Title: Fidgetin-like protein 2 (FIGNL2) in Homo sapiens [A6NMB9]

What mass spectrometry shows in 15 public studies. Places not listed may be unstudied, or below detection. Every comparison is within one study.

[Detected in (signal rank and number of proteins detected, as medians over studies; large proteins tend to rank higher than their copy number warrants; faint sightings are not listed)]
induced neurons [no. 4100 of 7600 (1 study)]
neural stem cells [no. 4800 of 8400 (2 studies, 4300 to 5400)]
Huh7 cells (Homo sapiens with MERS coronavirus) [no. 4500 of 6900 (1 study)]
Huh7 cells [no. 4600 of 6900 (1 study)]
iPSC-derived dopaminergic neurons [no. 5600 of 8800 (1 study)]
embryoid bodies [no. 5700 of 8900 (1 study)]

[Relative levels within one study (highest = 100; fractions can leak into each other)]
fractions of neural stem cells: cytosol 100, whole 90, nucleus 35

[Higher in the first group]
embryoid bodies differentiated from human H9 embryonic stem cells vs human H9 embryonic stem cells; embryoid body differentiation vs undifferentiated stem cells: 1.9× (n=3)
embryoid bodies differentiated from human HS980 embryonic stem cells vs human HS980 embryonic stem cells; embryoid body differentiation vs undifferentiated stem cells: 3.6× (n=3)
human hiPSC-derived Ngn2-induced neurons vs human hiPSCs; Ngn2-induced neurons (18 days) vs hiPSCs: 14× (n=2)
H9 human embryonic stem cells differentiating into induced neurons by NGN2 induction; day 1 vs day 0 of neuronal differentiation: 2× (n=2)
H9 human embryonic stem cells differentiating into induced neurons by NGN2 induction; day 2 vs day 0 of neuronal differentiation: 7.4× (n=2)
H9 human embryonic stem cells differentiating into induced neurons by NGN2 induction; day 4 vs day 0 of neuronal differentiation: 15× (n=2)
H9 human embryonic stem cells differentiating into induced neurons by NGN2 induction; day 6 vs day 0 of neuronal differentiation: 10× (n=2); this study has 3 more such comparisons
human iPSC-derived cells carrying doxycycline-inducible NGN2, cultured feeder-free; day 7 of neuronal induction vs undifferentiated iPSCs: 11× (n=3)
human iPSC-derived cells carrying doxycycline-inducible NGN2, cultured feeder-free; day 14 of neuronal induction vs undifferentiated iPSCs: 12× (n=3)
human induced pluripotent stem cells differentiated into keratinocytes in culture; day 17 of differentiation vs day 0: 2.3× (n=5)
human KOLF2.1J iPSCs differentiated into neurons in culture; day 3 of neuronal differentiation vs undifferentiated iPSCs: quantified only in day 3 (n=5)
human KOLF2.1J iPSCs differentiated into neurons in culture; day 7 of neuronal differentiation vs undifferentiated iPSCs: quantified only in day 7 (n=5)
human KOLF2.1J iPSCs differentiated into neurons in culture; day 10 of neuronal differentiation vs undifferentiated iPSCs: quantified only in day 10 (n=5)
human KOLF2.1J iPSCs differentiated into neurons in culture; day 14 of neuronal differentiation vs undifferentiated iPSCs: quantified only in day 14 (n=5)
human KOLF2.1J iPSCs differentiated into neurons in culture; day 21 of neuronal differentiation vs undifferentiated iPSCs: quantified only in day 21 (n=5)
human NGN3-inducible iPSC-derived neurons (NGN3m line) differentiated in culture; day 3 vs day 0 of doxycycline-induced NGN3 differentiation: quantified only in Day 3 (n=3)
human NGN3-inducible iPSC-derived neurons (NGN3m line) differentiated in culture; day 5 vs day 0 of doxycycline-induced NGN3 differentiation: quantified only in Day 5 (n=3)
human Ff-I01 iPSCs differentiated into hepatocyte-like cells in 2D culture; day 11 of differentiation vs day 0 iPSCs: 2.2× (n=3)
human Ff-I01 iPSCs differentiated into hepatocyte-like cells in 2D culture; day 13 of differentiation vs day 0 iPSCs: 1.7× (n=3)
human naive pluripotent stem cells differentiated in 2D culture toward trophectoderm; 2% DMSO vs N2B27 medium without DMSO: 1.5×

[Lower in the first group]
day-12 induced neurons derived from human H9 embryonic stem cells; ATG12 knockout vs wild type: 1.5× (n=3)
human induced pluripotent stem cells differentiated into keratinocytes in culture; passage 0 vs day 17 of differentiation: quantified only in Day 17 (n=5)

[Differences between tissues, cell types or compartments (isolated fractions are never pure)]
Homo sapiens iPSC-derived cortical neurons; neurites vs somata, wild-type ZNF804A: 2× lower (n=5)
human neural stem cells; nucleus vs whole cell input: 2.2× lower (n=4)
human neural stem cells; nucleus vs cytosol: 2.7× lower (n=4)

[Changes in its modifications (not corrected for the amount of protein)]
K323 acetylation (A6NMB9): human HAP1 cells; HDAC3 knockout with catalytically inactive HDAC3 vs wild type: 8.1× higher (n=3)